## a2ml, Alpha-2-macroglobulin-like in Danio rerio

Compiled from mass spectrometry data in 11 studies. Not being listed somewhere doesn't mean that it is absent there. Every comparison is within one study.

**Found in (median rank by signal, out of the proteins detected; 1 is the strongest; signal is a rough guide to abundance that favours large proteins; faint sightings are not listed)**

larval trunk | #56 of 5700 (1 study)
larva | #140 of 6000 (1 study)
atrium | #160 of 5300 (1 study)
ventricle | #330 of 5000 (1 study)
eye | #260 of 2700 (1 study)
heart atrium | #180 of 830 (1 study)
sperm | #440 of 4700 (1 study)
heart ventricle | #150 of 440 (1 study)
liver | #920 of 5200 (1 study)
embryo | #910 of 4600 (2 studies, 510 to 1300)
heart | #640 of 1200 (1 study)

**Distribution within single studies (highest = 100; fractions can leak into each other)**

fractions of heart ventricle: whole 100